## Effect of 5 µM Fasnall on intracellular metabolites of human BT-474 breast cancer cells

Cells of the BT-474 breast cancer line were grown with 5 µM Fasnall or DMSO for 24 h and then extracted in cold 80% methanol. Fasnall is sold as a fatty acid synthase inhibitor, but this study shows that it inhibits respiratory Complex I. Complex I reoxidizes mitochondrial NADH, and the TCA cycle depends on that NAD+ supply.

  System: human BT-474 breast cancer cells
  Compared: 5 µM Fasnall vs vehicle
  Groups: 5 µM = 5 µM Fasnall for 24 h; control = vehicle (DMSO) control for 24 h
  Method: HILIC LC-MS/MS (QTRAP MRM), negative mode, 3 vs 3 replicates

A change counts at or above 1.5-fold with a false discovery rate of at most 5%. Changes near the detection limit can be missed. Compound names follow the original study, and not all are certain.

Of 52 compounds compared, 12 were higher and 10 lower in “5 µM” than in “control”.

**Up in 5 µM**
metabolite,fold
Cystine,7.1×
Lactic acid,6.1×
Octanoyl-CoA,4×
NADH,3.8×
Propionic acid,2.3×
Stearic acid,1.8×
Arginine,1.8×
Lauroyl-CoA,1.7×
Phenylalanine,1.7×
Palmitic acid,1.7×
Citrulline,1.6×
Riboflavin,1.5×

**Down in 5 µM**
molecule,fold
Succinic acid,16×
Oxaloacetic acid,8×
2-Oxoglutaric acid,6.5×
Succinyl-CoA,4.5×
Fumaric acid,2.8×
Malonyl-CoA,2.8×
Malic acid,2.5×
Asparagine,2.3×
Aspartic acid,1.8×
Propionyl-CoA,1.7×

Succinate, oxaloacetate, 2-oxoglutarate and succinyl-CoA drop several-fold, while NADH and lactate rise. This is consistent with a stalled TCA cycle under Complex I blockade. Cystine also accumulates inside the cells.